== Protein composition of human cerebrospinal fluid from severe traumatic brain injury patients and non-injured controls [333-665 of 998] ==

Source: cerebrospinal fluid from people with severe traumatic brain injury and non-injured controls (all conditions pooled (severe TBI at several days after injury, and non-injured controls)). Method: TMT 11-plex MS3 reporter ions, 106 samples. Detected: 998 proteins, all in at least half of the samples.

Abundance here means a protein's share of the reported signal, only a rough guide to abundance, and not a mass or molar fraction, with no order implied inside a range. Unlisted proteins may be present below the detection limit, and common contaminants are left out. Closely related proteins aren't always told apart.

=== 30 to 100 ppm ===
Symbol	Protein
C1RL	Complement C1r subcomponent-like protein
GSTO1	Glutathione S-transferase omega-1
RNASET2	Ribonuclease T2

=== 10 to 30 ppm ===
Gene	Protein
ACTN1	Alpha-actinin-1
AGA	N(4)-(beta-N-acetylglucosaminyl)-L-asparaginase
ALDH1A1	Aldehyde dehydrogenase 1A1
APOC2	Apolipoprotein C-II
APOF	Apolipoprotein F
ARF1/ARF3/ARF5	ADP-ribosylation factor 1
ARHGDIA	Rho GDP-dissociation inhibitor 1
ARHGDIB	Rho GDP-dissociation inhibitor 2
ATP6AP1	V-type proton ATPase subunit S1
BCHE	Cholinesterase
BPGM	Bisphosphoglycerate mutase
C4BPB	C4b-binding protein beta chain
CACNA2D1	Voltage-dependent calcium channel subunit alpha-2/delta-1
CADM1	Cell adhesion molecule 1
CADM2	Cell adhesion molecule 2
CAP1	Adenylyl cyclase-associated protein 1
CBR1	Carbonyl reductase [NADPH] 1
CD9	CD9 antigen
CFP	Properdin
CLIC1	Chloride intracellular channel protein 1
CNDP2	Cytosolic non-specific dipeptidase
COL18A1	Collagen alpha-1(XVIII) chain
COL3A1	Collagen alpha-1(III) chain
COL6A3	Collagen alpha-3(VI) chain
CORO1A	Coronin-1A
COTL1	Coactosin-like protein
CPVL	Probable serine carboxypeptidase CPVL
CTBS	Di-N-acetylchitobiase
CTSL	Procathepsin L
CTSZ	Cathepsin Z
DCN	Decorin
DDT/DDTL	D-dopachrome decarboxylase
EEF1A1/EEF1A1P5/EEF1A2	Elongation factor 1-alpha 1
ELANE	Neutrophil elastase
ENDOD1	Endonuclease domain-containing 1 protein
EPHA4	Ephrin type-A receptor 4
F10	Coagulation factor X
F13A1	Coagulation factor XIII A chain
F9	Coagulation factor IX
FCGR3A	Low affinity immunoglobulin gamma Fc region receptor III-A
FETUB	Fetuin-B
FKBP1A	Peptidyl-prolyl cis-trans isomerase FKBP1A
FSCN1	Fascin
GAP43	Neuromodulin
GDA	Guanine deaminase
GGH	Gamma-glutamyl hydrolase
GLOD4	Glyoxalase domain-containing protein 4
GNB1	Guanine nucleotide-binding protein G(I)/G(S)/G(T) subunit beta-1
GOLM1	Golgi membrane protein 1
GPLD1	Phosphatidylinositol-glycan-specific phospholipase D
H1-4/H1-3	Histone H1.4
H3C15/H3-4/H3C1	Histone H3.2
HGFAC	Hepatocyte growth factor activator serine protease
HSP90AB1	Heat shock protein HSP 90-beta
IGF2	Insulin-like growth factor 2
IGFBP3	Insulin-like growth factor-binding protein 3
IGFBP4	Insulin-like growth factor-binding protein 4
IGFBP5	Insulin-like growth factor-binding protein 5
IGHV3-43	Immunoglobulin heavy variable 3-43
IGHV3-64D	Immunoglobulin heavy variable 3-64D
IGHV3-74	Immunoglobulin heavy variable 3-74
IGKV1-16	Immunoglobulin kappa variable 1-16
IGKV2D-29/IGKV2-29/IGKV2D-26	Immunoglobulin kappa variable 2D-29
IGLC7	Immunoglobulin lambda constant 7
IGLV1-40	Immunoglobulin lambda variable 1-40
IGLV2-18	Immunoglobulin lambda variable 2-18
IGLV3-19	Immunoglobulin lambda variable 3-19
IGLV3-25	Immunoglobulin lambda variable 3-25
IGLV4-69	Immunoglobulin lambda variable 4-69
IGLV8-61	Immunoglobulin lambda variable 8-61
IGSF8	Immunoglobulin superfamily member 8
ISLR	Immunoglobulin superfamily containing leucine-rich repeat protein
LCAT	Phosphatidylcholine-sterol acyltransferase
LMAN2	Vesicular integral-membrane protein VIP36
LTA4H	Leukotriene A-4 hydrolase
LY6H	Lymphocyte antigen 6H
LYVE1	Lymphatic vessel endothelial hyaluronic acid receptor 1
MAN1A1	Mannosyl-oligosaccharide 1,2-alpha-mannosidase IA
MARCKS	Myristoylated alanine-rich C-kinase substrate
MASP1	Mannan-binding lectin serine protease 1
MB	Myoglobin
MCAM	Cell surface glycoprotein MUC18
MMP2	72 kDa type IV collagenase
MPO	Myeloperoxidase
MT3	Metallothionein-3
MYH9	Myosin-9
NCAN	Neurocan core protein
NEGR1	Neuronal growth regulator 1
NEO1	Neogenin
NFASC	Neurofascin
NID2	Nidogen-2
NPEPPS	Puromycin-sensitive aminopeptidase
NPTX1	Neuronal pentraxin-1
NPTXR	Neuronal pentraxin receptor
NRXN3	Neurexin-3
PCMT1	Protein-L-isoaspartate(D-aspartate) O-methyltransferase
PDIA3	Protein disulfide-isomerase A3
PEBP4	Phosphatidylethanolamine-binding protein 4
PF4/PF4V1	Platelet factor 4
PGD	6-phosphogluconate dehydrogenase, decarboxylating
PI16	Peptidase inhibitor 16
PITHD1	PITH domain-containing protein 1
PLXDC2	Plexin domain-containing protein 2
PNP	Purine nucleoside phosphorylase
PPIB	Peptidyl-prolyl cis-trans isomerase B
PRCP	Lysosomal Pro-X carboxypeptidase
PRDX5	Peroxiredoxin-5, mitochondrial
PSAT1	Phosphoserine aminotransferase
PSMA1	Proteasome subunit alpha type-1
RARRES2	Retinoic acid receptor responder protein 2
S100A1	Protein S100-A1
S100A4	Protein S100-A4
S100A6	Protein S100-A6
S100B	Protein S100-B
SAA2	Serum amyloid A-2 protein
SCRN1	Secernin-1
SDCBP	Syntenin-1
SDF4	45 kDa calcium-binding protein
SELENOP	Selenoprotein P
SELL	L-selectin
SEMA7A	Semaphorin-7A
SERPINA10	Protein Z-dependent protease inhibitor
SERPINB6	Serpin B6
SERPINE1	Plasminogen activator inhibitor 1
SERPINI1	Neuroserpin
SEZ6L	Seizure 6-like protein
SH3BGRL	Adapter SH3BGRL
SHBG	Sex hormone-binding globulin
SIAE	Sialate O-acetylesterase
SKP1	S-phase kinase-associated protein 1
SNCG	Gamma-synuclein
SOD2	Superoxide dismutase [Mn], mitochondrial
SPTBN1	Spectrin beta chain, non-erythrocytic 1
ST13/ST13P5/ST13P4	Hsc70-interacting protein
TAGLN	Transgelin
TAGLN2	Transgelin-2
TGOLN2	Trans-Golgi network integral membrane protein 2
TLN1	Talin-1
TNC	Tenascin
TNXB	Tenascin-X
TPM3	Tropomyosin alpha-3 chain
TPP1	Tripeptidyl-peptidase 1
UBE2L3/UBE2L5	Ubiquitin-conjugating enzyme E2 L3
VASN	Vasorin
VCAM1	Vascular cell adhesion protein 1
VCL	Vinculin
VGF	Neurosecretory protein VGF
WDR1	WD repeat-containing protein 1
WFIKKN2	WAP, Kazal, immunoglobulin, Kunitz and NTR domain-containing protein 2
YWHAH	14-3-3 protein eta

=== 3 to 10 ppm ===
Symbol	Description
ACTN4	Alpha-actinin-4
ADAM22	Disintegrin and metalloproteinase domain-containing protein 22
ADIPOQ	Adiponectin
AEBP1	Adipocyte enhancer-binding protein 1
AGRN	Agrin
AHCY	Adenosylhomocysteinase
AHNAK	Neuroblast differentiation-associated protein AHNAK
AK1	Adenylate kinase isoenzyme 1
AKR1B1	Aldo-keto reductase family 1 member B1
ALAD	Delta-aminolevulinic acid dehydratase
ANG	Angiogenin
ANXA1	Annexin A1
ANXA5	Annexin A5
AP2B1	AP-2 complex subunit beta
APLP2	Amyloid beta precursor like protein 2
APOC4	Apolipoprotein C-IV
AQP4	Aquaporin-4
ARPC2	Actin-related protein 2/3 complex subunit 2
ART3	Ecto-ADP-ribosyltransferase 3
ASAH1	Acid ceramidase
ATP1A1/ATP1A3/ATP1A2	Sodium/potassium-transporting ATPase subunit alpha-1
ATP6AP2	Renin receptor
BPNT2	Golgi-resident adenosine 3',5'-bisphosphate 3'-phosphatase
C1QTNF5	Complement C1q tumor necrosis factor-related protein 5
CAMP	Cathelicidin antimicrobial peptide
CAPG	Macrophage-capping protein
CCN3	CCN family member 3
CD55	Complement decay-accelerating factor
CD81	CD81 antigen
CDC42	Cell division control protein 42 homolog
CDH5	Cadherin-5
CFHR3/CFHR4	Complement factor H-related protein 3
CKM	Creatine kinase M-type
CLN5	Bis(monoacylglycero)phosphate synthase CLN5
COLEC12	Collectin-12
COMP	Cartilage oligomeric matrix protein
CPQ	Carboxypeptidase Q
CRABP1	Cellular retinoic acid-binding protein 1
CRYM	Ketimine reductase mu-crystallin
CSRP1	Cysteine and glycine-rich protein 1
CTSH	Pro-cathepsin H
CUTA	Protein CutA
CXCL8	Interleukin-8
CYCS	Cytochrome c
CYRIB	CYFIP-related Rac1 interactor B
DDR1	Epithelial discoidin domain-containing receptor 1
DEFA3/DEFA1	Neutrophil defensin 3
DPP7	Dipeptidyl peptidase 2
DPYSL3	Dihydropyrimidinase-related protein 3
DPYSL5	Dihydropyrimidinase-related protein 5
DYNLL2	Dynein light chain 2, cytoplasmic
EEF1G	Elongation factor 1-gamma
EFHD2	EF-hand domain-containing protein D2
EIF5A/EIF5A2	Eukaryotic translation initiation factor 5A-1
ESD	S-formylglutathione hydrolase
EXTL2	Exostosin-like 2
EZR	Ezrin
FABP3	Fatty acid-binding protein, heart
FABP5	Fatty acid-binding protein 5
FBLN5	Fibulin-5
FBXO2	F-box only protein 2
FCGR2A	Low affinity immunoglobulin gamma Fc region receptor II-a
FGFR2	Fibroblast growth factor receptor 2
FUCA2	Plasma alpha-L-fucosidase
GCA	Grancalcin
GDI2	Rab GDP dissociation inhibitor beta
GLO1	Lactoylglutathione lyase
GLUL	Glutamine synthetase
GMFB	Glia maturation factor beta
GNPTG	N-acetylglucosamine-1-phosphotransferase subunit gamma
GP1BA	Platelet glycoprotein Ib alpha chain
GRB2	Growth factor receptor-bound protein 2
GSR	Glutathione reductase, mitochondrial
GSTM2	Glutathione S-transferase Mu 2
GSTM3	Glutathione S-transferase Mu 3
HEXA	Beta-hexosaminidase subunit alpha
HEXB	Beta-hexosaminidase subunit beta
HINT1	Adenosine 5'-monophosphoramidase HINT1
HMGN2	Non-histone chromosomal protein HMG-17
HNRNPA2B1	Heterogeneous nuclear ribonucleoproteins A2/B1
HNRNPK	Heterogeneous nuclear ribonucleoprotein K
HPRT1	Hypoxanthine-guanine phosphoribosyltransferase
HSP90B1	Endoplasmin
HSPB1	Heat shock protein beta-1
HSPE1	10 kDa heat shock protein, mitochondrial
HYOU1	Hypoxia up-regulated protein 1
ICOSLG	ICOS ligand
IDH1	Isocitrate dehydrogenase [NADP] cytoplasmic
IGHV1-24	Immunoglobulin heavy variable 1-24
IGHV1-46	Immunoglobulin heavy variable 1-46
IGHV2-26	Immunoglobulin heavy variable 2-26
IGHV2-5	Immunoglobulin heavy variable 2-5
IGHV3-23	Immunoglobulin heavy variable 3-23
IGHV4-4	Immunoglobulin heavy variable 4-4
IGKV1-5	Immunoglobulin kappa variable 1-5
IGLC3	Immunoglobulin lambda constant 3
IGLL1	Immunoglobulin lambda-like polypeptide 1
IGLV2-11	Immunoglobulin lambda variable 2-11
IGLV2-14	Immunoglobulin lambda variable 2-14
IGLV6-57	Immunoglobulin lambda variable 6-57
IL6ST	Interleukin-6 receptor subunit beta
LAMP1	Lysosome-associated membrane glycoprotein 1
LAMP2	Lysosome-associated membrane glycoprotein 2
LASP1	LIM and SH3 domain protein 1
LMNA	Prelamin-A/C
LTBP1	Latent-transforming growth factor beta-binding protein 1
LYNX1	Ly-6/neurotoxin-like protein 1
MAP1A	Microtubule-associated protein 1A
MAP1B	Microtubule-associated protein 1B
MEGF8	Multiple epidermal growth factor-like domains protein 8
MGP	Matrix Gla protein
MIF	Macrophage migration inhibitory factor
MINPP1	Multiple inositol polyphosphate phosphatase 1
MMP9	Matrix metalloproteinase-9
MMRN2	Multimerin-2
MSLN	Mesothelin
MST1/MST1L	Hepatocyte growth factor-like protein
MTPN	Myotrophin
MYL6	Myosin light polypeptide 6
NAXE	NAD(P)H-hydrate epimerase
NDRG2	Protein NDRG2
NECTIN1	Nectin-1
NEFL	Neurofilament light polypeptide
NID1	Nidogen-1
NME1	Nucleoside diphosphate kinase A
NRP1	Neuropilin-1
NRXN1	Neurexin-1
NRXN2	Neurexin-2
NUCB2	Nucleobindin-2
NUTF2	Nuclear transport factor 2
OAF	Out at first protein homolog
OMD	Osteomodulin
OTUB1	Ubiquitin thioesterase OTUB1
P0DOX6	Immunoglobulin mu heavy chain
P4HB	Protein disulfide-isomerase
PCSK1N	ProSAAS
PCYOX1	Prenylcysteine oxidase 1
PEA15	Astrocytic phosphoprotein PEA-15
PGM1	Phosphoglucomutase-1
PHPT1	14 kDa phosphohistidine phosphatase
PIK3IP1	Phosphoinositide-3-kinase-interacting protein 1
PLEC	Plectin
PLXNB2	Plexin-B2
PRKCSH	Glucosidase 2 subunit beta
PROC	Vitamin K-dependent protein C
PRTN3	Myeloblastin
PSMA5	Proteasome subunit alpha type-5
PSME1	Proteasome activator complex subunit 1
PTPRD	Receptor-type tyrosine-protein phosphatase delta
PTPRG	Receptor-type tyrosine-protein phosphatase gamma
PTPRS	Receptor-type tyrosine-protein phosphatase S
PYGL	Glycogen phosphorylase, liver form
PZP	Pregnancy zone protein
QDPR	Dihydropteridine reductase
QPCT	Glutaminyl-peptide cyclotransferase
RAN	GTP-binding nuclear protein Ran
RGMA	Repulsive guidance molecule A
RNASE2	Non-secretory ribonuclease
RNASE4	Ribonuclease 4
RNASE6	Ribonuclease K6
RNH1	Ribonuclease inhibitor
S100P	Protein S100-P
SCG2	Secretogranin-2
SEPTIN2	Septin-2
SEZ6	Seizure protein 6 homolog
SEZ6L2	Seizure 6-like protein 2
SH3BGRL3	SH3 domain-binding glutamic acid-rich-like protein 3
SNCB	Beta-synuclein
STOM	Stomatin
SUMO2/SUMO4/SUMO3	Small ubiquitin-related modifier 2
TAGLN3	Transgelin-3
TPPP3	Tubulin polymerization-promoting protein family member 3
TPT1	Translationally-controlled tumor protein
TUBB	Tubulin beta chain
UBA1	Ubiquitin-like modifier-activating enzyme 1
UBE2N/UBE2NL	Ubiquitin-conjugating enzyme E2 N
UBE2V1/UBE2V2	Ubiquitin-conjugating enzyme E2 variant 1
VCP	Transitional endoplasmic reticulum ATPase
VSTM2B	V-set and transmembrane domain-containing protein 2B
YWHAQ	14-3-3 protein theta